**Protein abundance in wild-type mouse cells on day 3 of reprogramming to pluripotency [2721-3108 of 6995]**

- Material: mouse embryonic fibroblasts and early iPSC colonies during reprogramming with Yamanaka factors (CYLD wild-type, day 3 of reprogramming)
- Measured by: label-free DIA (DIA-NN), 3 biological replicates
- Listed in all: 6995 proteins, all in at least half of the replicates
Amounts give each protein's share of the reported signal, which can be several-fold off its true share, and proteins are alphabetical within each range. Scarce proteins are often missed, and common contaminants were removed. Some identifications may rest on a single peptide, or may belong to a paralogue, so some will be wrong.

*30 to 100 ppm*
- L-aminoadipate-semialdehyde dehydrogenase-phosphopantetheinyl transferase (Aasdhppt)
- ATP-binding cassette sub-family D member 3 (Abcd3)
- Putative protein-lysine deacylase ABHD14B (Abhd14b)
- Protein Abitram (Abitram)
- Medium-chain acyl-CoA ligase ACSF2, mitochondrial (Acsf2)
- Disintegrin and metalloproteinase domain-containing protein 9 (Adam9)
- Mitochondrial inner membrane m-AAA protease component AFG3L1 (Afg3l1)
- Aldehyde dehydrogenase 1A1 (Aldh1a1/Aldh2/Aldh1b1)
- Alpha-1,3/1,6-mannosyltransferase ALG2 (Alg2)
- Anaphase-promoting complex subunit 1 (Anapc1)
- Anaphase-promoting complex subunit 4 (Anapc4)
- Anoctamin-10 (Ano10)
- Apoptotic protease-activating factor 1 (Apaf1)
- Amyloid-beta precursor protein (App)
- ADP-ribosylation factor 3 (Arf3/Arf1/Arf2)
- Arfaptin-1 (Arfip1)
- Rho GTPase-activating protein 17 (Arhgap17)
- Rho guanine nucleotide exchange factor 7 (Arhgef7)
- Armadillo repeat-containing X-linked protein 5 (Armcx5)
- Damage-control phosphatase ARMT1 (Armt1)
- Ankyrin repeat and SOCS box protein 6 (Asb6)
- Atlastin-2 (Atl2)
- ATP synthase F(0) complex subunit k, mitochondrial (Atp5mk)
- Serine/threonine-protein kinase ATR (Atr)
- Aurora kinase A (Aurka)
- Bcl-2 homologous antagonist/killer (Bak1)
- B-cell receptor-associated protein 29 (Bcap29)
- D-beta-hydroxybutyrate dehydrogenase, mitochondrial (Bdh1)
- Protein bicaudal D homolog 2 (Bicd2)
- B-TFIID TATA-box-binding protein-associated factor 1 (Btaf1)
- Calmodulin-1 (Calm1/Calm2/Calm3)
- Calpain small subunit 1 (Capns1)
- Protein CASC3 (Casc3)
- Caspase-3 (Casp3)
- Mitochondrial potassium channel (Ccdc51)
- Girdin (Ccdc88a)
- Cyclin-H (Ccnh)
- Ubiquitin-conjugating enzyme E2 R1 (Cdc34)
- Serine/threonine-protein kinase MRCK alpha (Cdc42bpa)
- Borealin (Cdca8)
- Cadherin-3 (Cdh3)
- Threonylcarbamoyladenosine tRNA methylthiotransferase (Cdkal1)
- Tumor suppressor ARF (Cdkn2a)
- CDKN2A-interacting protein (Cdkn2aip)
- Ceramide synthase 6 (Cers6)
- Protein Churchill (Churc1)
- Protein CIP2A (Cip2a)
- Cyclin-dependent kinases regulatory subunit 1 (Cks1b)
- CAP-Gly domain-containing linker protein 1 (Clip1)
- Protein CMSS1 (Cmss1)
- Cytochrome c oxidase assembly factor 7 (Coa7)
- Conserved oligomeric Golgi complex subunit 6 (Cog6)
- COP9 signalosome complex subunit 7a (Cops7a)
- 2-methoxy-6-polyprenyl-1,4-benzoquinol methylase, mitochondrial (Coq5)
- NADPH-dependent 3-demethoxyubiquinone 3-hydroxylase, mitochondrial (Coq7)
- Coactosin-like protein (Cotl1)
- Cleavage and polyadenylation specificity factor subunit 7 (Cpsf7)
- Casein kinase I isoform alpha (Csnk1a1)
- CST complex subunit CTC1 (Ctc1)
- CTTNBP2 N-terminal-like protein (Cttnbp2nl)
- Cytoplasmic tRNA 2-thiolation protein 1 (Ctu1)
- CWF19-like protein 1 (Cwf19l1)
- Cytochrome b-245 chaperone 1 (Cybc1)
- Aspartate--tRNA ligase, mitochondrial (Dars2)
- Deoxycytidine kinase (Dck)
- Dynactin subunit 4 (Dctn4)
- Triacylglycerol hydrolase DDHD2 (Ddhd2)
- Probable ATP-dependent RNA helicase DDX41 (Ddx41)
- ATP-dependent RNA helicase DDX51 (Ddx51)
- Dehydrogenase/reductase SDR family member 11 (Dhrs11)
- Dehydrogenase/reductase SDR family member 13 (Dhrs13)
- Distal membrane-arm assembly complex protein 1 (Dmac1)
- DnaJ homolog subfamily B member 5 (Dnajb5/Dnajb4)
- DnaJ homolog subfamily C member 25 (Dnajc25)
- Dedicator of cytokinesis protein 1 (Dock1)
- 2-(3-amino-3-carboxypropyl)histidine synthase subunit 2 (Dph2)
- Dysferlin (Dysf)
- Delta(3,5)-Delta(2,4)-dienoyl-CoA isomerase, mitochondrial (Ech1)
- EEF1A lysine methyltransferase 1 (Eef1akmt1)
- EH domain-containing protein 2 (Ehd2)
- Histone-lysine N-methyltransferase EHMT2 (Ehmt2)
- Etoposide-induced protein 2.4 (Ei24)
- Very long chain fatty acid elongase 5 (Elovl5)
- ER membrane protein complex subunit 4 (Emc4)
- Erlin-1 (Erlin1)
- Electron transfer flavoprotein-ubiquinone oxidoreductase, mitochondrial (Etfdh)
- Exocyst complex component 7 (Exoc7)
- Exosome complex component CSL4 (Exosc1)
- Exosome complex component RRP40 (Exosc3)
- Exosome complex component RRP43 (Exosc8)
- Fatty acid-binding protein, heart (Fabp3)
- Protein FAM185A (Fam185a)
- Protein FAM193A (Fam193a)
- Adrenodoxin, mitochondrial (Fdx1)
- Filamin A-interacting protein 1-like (Filip1l)
- Peptidyl-prolyl cis-trans isomerase FKBP11 (Fkbp11)
- FK506-binding protein 15 (Fkbp15)
- Peptidyl-prolyl cis-trans isomerase FKBP9 (Fkbp9)
- Flotillin-2 (Flot2)
- Folylpolyglutamate synthase, mitochondrial (Fpgs)
- Fibrous sheath-interacting protein 2 (Fsip2)
- Gamma-aminobutyric acid receptor-associated protein (Gabarap)
- GA-binding protein alpha chain (Gabpa)
- Glycerol kinase (Gk)
- Mannose-1-phosphate guanylyltransferase regulatory subunit alpha (Gmppa)
- Golgin subfamily A member 2 (Golga2)
- Golgi membrane protein 1 (Golm1)
- GPI-anchor transamidase component GPAA1 (Gpaa1)
- G-patch domain and KOW motifs-containing protein (Gpkow)
- Glycogen synthase kinase-3 alpha (Gsk3a)
- Transcription initiation factor IIB (Gtf2b)
- General transcription factor IIE subunit 1 (Gtf2e1)
- General transcription factor 3C polypeptide 1 (Gtf3c1)
- Histone H1.3 (H1-3)
- Very-long-chain (3R)-3-hydroxyacyl-CoA dehydratase 3 (Hacd3)
- Hepatoma-derived growth factor-related protein 2 (Hdgfl2)
- 3-hydroxyisobutyrate dehydrogenase, mitochondrial (Hibadh)
- Abasic site processing protein HMCES (Hmces)
- Protein Hook homolog 3 (Hook3)
- 3-keto-steroid reductase/17-beta-hydroxysteroid dehydrogenase 7 (Hsd17b7)
- Inactive hydroxysteroid dehydrogenase-like protein 1 (Hsdl1)
- Heat shock factor protein 1 (Hsf1)
- 17S U2 SnRNP complex component HTATSF1 (Htatsf1)
- 2-hydroxyacyl-CoA lyase 2 (Ilvbl)
- Integrator complex subunit 1 (Ints1)
- Integrator complex subunit 14 (Ints14)
- Interferon-stimulated 20 kDa exonuclease-like 2 (Isg20l2)
- E3 ubiquitin-protein ligase Itchy (Itch)
- Integrin alpha-11 (Itga11)
- Influenza virus NS1A-binding protein homolog (Ivns1abp)
- Lysine-specific histone demethylase 1B (Kdm1b)
- Lysine-specific demethylase 2A (Kdm2a)
- Kinesin-like protein KIF15 (Kif15)
- Kinesin-like protein KIF1C (Kif1c/Kif1b)
- Kinesin-like protein KIFC1 (Kifc1)
- Krueppel-like factor 16 (Klf16)
- Killer cell lectin-like receptor subfamily G member 2 (Klrg2)
- Histone-lysine N-methyltransferase 2A (Kmt2a)
- Laminin subunit alpha-4 (Lama4)
- LEM domain-containing protein 2 (Lemd2)
- LIM domain-containing protein 1 (Limd1)
- Lethal(2) giant larvae protein homolog 1 (Llgl1)
- Leucine-rich repeat-containing protein 40 (Lrrc40)
- Large subunit GTPase 1 homolog (Lsg1)
- Protein LZIC (Lzic)
- Macoilin (Maco1)
- MAGE family member A13 (Magea13)
- Mannosyl-oligosaccharide 1,2-alpha-mannosidase IB (Man1a2)
- Serine/threonine-protein kinase MARK2 (Mark2)
- Calcium uniporter protein, mitochondrial (Mcu)
- Calcium uniporter regulatory subunit MCUb, mitochondrial (Mcub)
- eEF1A lysine and N-terminal methyltransferase (Mettl13)
- Mex3 RNA-binding family member A (Mex3a)
- Major facilitator superfamily domain-containing protein 10 (Mfsd10)
- [F-actin]-monooxygenase MICAL1 (Mical1)
- Ubiquitin carboxyl-terminal hydrolase MINDY-1 (Mindy1)
- Proliferation marker protein Ki-67 (Mki67)
- Matrix metalloproteinase-14 (Mmp14)
- CDK-activating kinase assembly factor MAT1 (Mnat1)
- ATPase MORC2A (Morc2a)
- Putative helicase MOV-10 (Mov10)
- M-phase phosphoprotein 6 (Mphosph6)
- M-phase phosphoprotein 8 (Mphosph8)
- Large ribosomal subunit protein uL2m (Mrpl2)
- Large ribosomal subunit protein bL34m (Mrpl34)
- Large ribosomal subunit protein uL4m (Mrpl4)
- Large ribosomal subunit protein mL43 (Mrpl43)
- Large ribosomal subunit protein mL53 (Mrpl53)
- Large ribosomal subunit protein mL63 (Mrpl57)
- Large ribosomal subunit protein bL9m (Mrpl9)
- Small ribosomal subunit protein uS3m (Mrps24)
- Small ribosomal subunit protein bS1m (Mrps28)
- Small ribosomal subunit protein mS31 (Mrps31)
- Methionine-R-sulfoxide reductase B3, mitochondrial (Msrb3)
- Metastasis-associated protein MTA3 (Mta3)
- Mitochondrial fission regulator 1-like (Mtfr1l)
- Phosphatidylinositol-3,5-bisphosphate 3-phosphatase MTMR2 (Mtmr2)
- Methionine synthase reductase (Mtrr)
- Murinoglobulin-1 (Mug1)
- Diphosphomevalonate decarboxylase (Mvd)
- Myc proto-oncogene protein (Myc)
- N-terminal amino-acid N(alpha)-acetyltransferase NatA (Naa12)
- N-alpha-acetyltransferase 35, NatC auxiliary subunit (Naa35)
- Gamma-soluble NSF attachment protein (Napg)
- Nibrin (Nbn)
- Neutral cholesterol ester hydrolase 1 (Nceh1)
- Nuclear receptor corepressor 2 (Ncor2)
- Nicastrin (Ncstn)
- Cytochrome c oxidase subunit NDUFA4 (Ndufa4)
- NADH dehydrogenase [ubiquinone] 1 alpha subcomplex subunit 7 (Ndufa7)
- NADH dehydrogenase [ubiquinone] iron-sulfur protein 7, mitochondrial (Ndufs7)
- E3 ubiquitin-protein ligase NEDD4-like (Nedd4l)
- Negative elongation factor A (Nelfa)
- Deaminated glutathione amidase (Nit1)
- NF-kappa-B inhibitor-interacting Ras-like protein 2 (Nkiras2)
- Nucleolar protein 10 (Nol10)
- Nucleolar protein 12 (Nol12)
- 28S rRNA (cytosine-C(5))-methyltransferase (Nsun5)
- Diphosphoinositol polyphosphate phosphohydrolase 1 (Nudt3)
- Nucleoporin p58/p45 (Nup58)
- Nucleoredoxin (Nxn)
- ORM1-like protein 1 (Ormdl1/Ormdl2)
- OTU domain-containing protein 4 (Otud4)
- Deubiquitinase OTUD6B (Otud6b)
- MLV-related proviral Env polyprotein (P10404)
- Proton-activated chloride channel (Pacc1)
- Polyadenylate-binding protein-interacting protein 1 (Paip1)
- Protein PALS2 (Pals2)
- Mitochondrial import inner membrane translocase subunit TIM16 (Pam16)
- Bifunctional 3'-phosphoadenosine 5'-phosphosulfate synthase 1 (Papss1)
- Poly(A)-specific ribonuclease PARN (Parn)
- Lymphokine-activated killer T-cell-originated protein kinase (Pbk)
- Propionyl-CoA carboxylase alpha chain, mitochondrial (Pcca)
- Prenylcysteine oxidase 1-like (Pcyox1l)
- Programmed cell death protein 5 (Pdcd5)
- Phosducin-like protein (Pdcl)
- 2',5'-phosphodiesterase 12 (Pde12)
- Platelet-derived growth factor receptor beta (Pdgfrb)
- Sister chromatid cohesion protein PDS5 homolog A (Pds5a)
- All trans-polyprenyl-diphosphate synthase PDSS1 (Pdss1)
- Retrotransposon-derived protein PEG10 (Peg10)
- Protein pelota homolog (Pelo)
- CDP-diacylglycerol--glycerol-3-phosphate 3-phosphatidyltransferase, mitochondrial (Pgs1)
- Phosphatase and actin regulator 4 (Phactr4)
- PHD finger protein 6 (Phf6)
- Pleckstrin homology-like domain family A member 3 (Phlda3)
- GPI-anchor transamidase (Pigk)
- Peptidyl-prolyl cis-trans isomerase NIMA-interacting 4 (Pin4)
- Type 2 phosphatidylinositol 4,5-bisphosphate 4-phosphatase (Pip4p2)
- Serine/threonine-protein kinase N1 (Pkn1)
- Serine/threonine-protein kinase N2 (Pkn2)
- Plakophilin-1 (Pkp1)
- Cytosolic phospholipase A2 (Pla2g4a)
- 1-phosphatidylinositol 4,5-bisphosphate phosphodiesterase delta-1 (Plcd1)
- Perilipin-2 (Plin2)
- Phospholipid scramblase 1 (Plscr1)
- Protein PML (Pml)
- Protein O-glucosyltransferase 1 (Poglut1)
- DNA polymerase alpha subunit B (Pola2)
- DNA polymerase beta (Polb)
- DNA-directed RNA polymerase I subunit RPA34 (Polr1g)
- DNA-directed RNA polymerases I, II, and III subunit RPABC3 (Polr2h)
- Inorganic pyrophosphatase 2, mitochondrial (Ppa2)
- Peptidyl-prolyl cis-trans isomerase F, mitochondrial (Ppif)
- Peptidyl-prolyl cis-trans isomerase G (Ppig)
- E3 ubiquitin-protein ligase PPP1R11 (Ppp1r11)
- Phostensin (Ppp1r18)
- Nuclear inhibitor of protein phosphatase 1 (Ppp1r8)
- Lysosomal Pro-X carboxypeptidase (Prcp)
- Prolyl endopeptidase-like (Prepl)
- cAMP-dependent protein kinase type II-beta regulatory subunit (Prkar2b)
- Protein arginine N-methyltransferase 7 (Prmt7)
- Protein PRRC2B (Prrc2b)
- Paired mesoderm homeobox protein 1 (Prrx1)
- Prosaposin (Psap)
- Phosphatidylglycerophosphatase and protein-tyrosine phosphatase 1 (Ptpmt1)
- Tyrosine-protein phosphatase non-receptor type 14 (Ptpn14)
- Tyrosine-protein phosphatase non-receptor type 23 (Ptpn23)
- Peroxidasin homolog (Pxdn)
- PX domain-containing protein kinase-like protein (Pxk)
- UPF0488 protein C8orf33 homolog (Q3U6N9)
- Uncharacterized protein C19orf47 homolog (Q8R3Y5)
- KH domain-containing RNA-binding protein QKI (Qki)
- Ras-related protein Rab-5A (Rab5a)
- Ras-related protein Rab-9A (Rab9a)
- Rab GTPase-activating protein 1 (Rabgap1)
- Geranylgeranyl transferase type-2 subunit alpha (Rabggta)
- Double-strand-break repair protein rad21 homolog (Rad21)
- Ras association domain-containing protein 2 (Rassf2)
- RNA-binding protein 10 (Rbm10)
- RNA-binding motif protein 6 (Rbm6)
- Reticulocalbin-1 (Rcn1)
- Reticulocalbin-3 (Rcn3)
- Mitochondrial Rho GTPase 2 (Rhot2)
- Serine/threonine-protein kinase RIO1 (Riok1)
- Serine/threonine-protein kinase RIO3 (Riok3)
- Ribosomal oxygenase 1 (Riox1)
- Rho family-interacting cell polarization regulator 1 (Ripor1)
- Ribonuclease H2 subunit A (Rnaseh2a)
- Ribonuclease H2 subunit B (Rnaseh2b)
- E3 ubiquitin-protein ligase RNF25 (Rnf25)
- E3 ubiquitin-protein ligase RNF31 (Rnf31)
- Ribose-5-phosphate isomerase (Rpia)
- Ribonuclease P protein subunit p38 (Rpp38)
- Regulatory-associated protein of mTOR (Rptor)
- SAP30-binding protein (Sap30bp)
- Protein strawberry notch homolog 1 (Sbno1)
- Lysosome membrane protein 2 (Scarb2)
- Secernin-1 (Scrn1)
- Stromal cell-derived factor 2 (Sdf2)
- Succinate dehydrogenase cytochrome b560 subunit, mitochondrial (Sdhc)
- Protein transport protein Sec16A (Sec16a)
- Selenoprotein F (Selenof)
- Selenoprotein H (Selenoh)
- Semaphorin-4C (Sema4c)
- N-lysine methyltransferase SETD6 (Setd6)
- SH3 domain-binding glutamic acid-rich-like protein 2 (Sh3bgrl2)
- Endophilin-B1 (Sh3glb1)
- Solute carrier family 12 member 4 (Slc12a4)
- Solute carrier family 12 member 7 (Slc12a7)
- Long-chain fatty acid transport protein 3 (Slc27a3)
- Solute carrier family 2, facilitated glucose transporter member 1 (Slc2a1)
- Sodium-coupled neutral amino acid transporter 4 (Slc38a4)
- Sodium- and chloride-dependent taurine transporter (Slc6a6)
- Probable RNA polymerase II nuclear localization protein SLC7A6OS (Slc7a6os)
- Sarcolemmal membrane-associated protein (Slmap)
- Stromal membrane-associated protein 1 (Smap1)
- SWI/SNF-related matrix-associated actin-dependent regulator of chromatin subfamily E member 1 (Smarce1)
- Smad nuclear-interacting protein 1 (Snip1)
- Snurportin-1 (Snupn)
- Transcription factor SOX-21 (Sox21)
- Msx2-interacting protein (Spen)
- Sorcin (Sri)
- Serine/arginine repetitive matrix protein 1 (Srrm1)
- Translocon-associated protein subunit alpha (Ssr1)
- Dolichyl-diphosphooligosaccharide--protein glycosyltransferase subunit STT3B (Stt3b)
- Syntaxin-8 (Stx8)
- Sin3 histone deacetylase corepressor complex component SDS3 (Suds3)
- SUN domain-containing protein 1 (Sun1)
- Surfeit locus protein 1 (Surf1)
- Surfeit locus protein 2 (Surf2)
- Surfeit locus protein 4 (Surf4)
- Nesprin-3 (Syne3)
- Transforming acidic coiled-coil-containing protein 2 (Tacc2)
- Threonine--tRNA ligase, mitochondrial (Tars2)
- Threonine--tRNA ligase 2, cytoplasmic (Tars3)
- TBC1 domain family member 24 (Tbc1d24)
- Tubulin-specific chaperone E (Tbce)
- F-box-like/WD repeat-containing protein TBL1X (Tbl1x)
- FAST kinase domain-containing protein 4 (Tbrg4)
- Transcription factor 20 (Tcf20)
- Tudor domain-containing protein 3 (Tdrd3)
- Testis-expressed protein 264 homolog (Tex264)
- THO complex subunit 2 (Thoc2)
- THO complex subunit 6 homolog (Thoc6)
- THO complex subunit 7 homolog (Thoc7)
- Nucleolysin TIAR (Tial1)
- Mitochondrial import inner membrane translocase subunit Tim17-B (Timm17b)
- Metalloproteinase inhibitor 2 (Timp2)
- Tight junction protein 2 (Tjp2)
- Serine/threonine-protein kinase tousled-like 2 (Tlk2/Tlk1)
- Transmembrane protein 106B (Tmem106b)
- Transmembrane protein 115 (Tmem115)
- Transmembrane protein 209 (Tmem209)
- Thioredoxin-related transmembrane protein 2 (Tmx2)
- TP53-binding protein 1 (Tp53bp1)
- Tumor protein D52 (Tpd52)
- Tumor necrosis factor receptor type 1-associated DEATH domain protein (Tradd)
- Transcription intermediary factor 1-alpha (Trim24)
- E3 ubiquitin-protein ligase TRIM33 (Trim33)
- Cdc42-interacting protein 4 (Trip10)
- Thyroid hormone receptor interactor 11 (Trip11)
- E3 ubiquitin-protein ligase TRIP12 (Trip12)
- tRNA (adenine(58)-N(1))-methyltransferase catalytic subunit TRMT61A (Trmt61a)
- Tetratricopeptide repeat protein 27 (Ttc27)
- Twist-related protein 2 (Twist2)
- UDP-N-acetylhexosamine pyrophosphorylase-like protein 1 (Uap1l1)
- Ubiquitin conjugation factor E4 B (Ube4b)
- UBX domain-containing protein 7 (Ubxn7)
- Uridine-cytidine kinase 2 (Uck2)
- E3 UFM1-protein ligase 1 (Ufl1)
- Cytochrome b-c1 complex subunit 7 (Uqcrb)
- Ubiquitin carboxyl-terminal hydrolase 24 (Usp24)
- Ubiquitin carboxyl-terminal hydrolase 39 (Usp39)
- Ubiquitin carboxyl-terminal hydrolase 47 (Usp47)
- U3 small nucleolar RNA-associated protein 25 homolog (Utp25)
- Utrophin (Utrn)
- Vesicle-associated membrane protein-associated protein B (Vapb)
- Valine--tRNA ligase, mitochondrial (Vars2)
- VPS35 endosomal protein-sorting factor-like (Vps35l)
- Wings apart-like protein homolog (Wapl)
- Actin-binding protein WASF1 (Wasf1)
- WASH complex subunit 2 (Washc2)
- pre-mRNA 3' end processing protein WDR33 (Wdr33)
- WD repeat-containing protein 48 (Wdr48)
- WD repeat-containing protein 91 (Wdr91)
- WD repeat domain phosphoinositide-interacting protein 2 (Wipi2)
- ATPase WRNIP1 (Wrnip1)
- Pre-mRNA-splicing factor SYF1 (Xab2)
- Exportin-6 (Xpo6)
- Exportin-T (Xpot)
- Tyrosine-protein kinase Yes (Yes1)
- Threonylcarbamoyl-AMP synthase (Yrdc)
- 3'-5' RNA helicase YTHDC2 (Ythdc2)
- Zinc finger CCCH domain-containing protein 4 (Zc3h4)
- Zinc finger CCCH type-containing 7B (Zc3h7b)
- Palmitoyltransferase ZDHHC20 (Zdhhc20)
- Zyxin (Zyx)